# Dmel\CG18596 – LP02352p, Drosophila melanogaster [Q9VD22]

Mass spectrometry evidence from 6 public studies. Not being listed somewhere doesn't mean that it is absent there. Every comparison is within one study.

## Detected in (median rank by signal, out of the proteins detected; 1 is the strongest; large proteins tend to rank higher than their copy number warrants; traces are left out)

S2R+ cells | #300 of 4200 (1 study)
prepupa | #3800 of 6900 (1 study)

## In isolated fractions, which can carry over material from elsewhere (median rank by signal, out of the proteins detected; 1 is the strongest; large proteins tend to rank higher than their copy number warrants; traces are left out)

S2 cells, lipid droplets | #340 of 4100 (1 study)

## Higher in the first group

whole third instar Drosophila melanogaster larvae | POLγ exonuclease-deficient mtDNA mutator vs tamas wild-type control | 2.2-fold (n=4)
wing imaginal discs of third-instar larvae of Drosophila melanogaster | RpS3 heterozygous mutant vs wild type | 1.9-fold (n=3)

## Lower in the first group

wing imaginal discs of third-instar larvae of Drosophila melanogaster | additional heterozygous Xrp1 M2-73 mutation vs RpS3 heterozygous mutant alone | 1.9-fold (n=3)

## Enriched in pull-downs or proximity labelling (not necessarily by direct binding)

anti-GFP pull-downs from salivary glands of third instar Drosophila melanogaster larvae | MIM-Emerald pull-down vs yw control pull-down | 7.1-fold (n=4)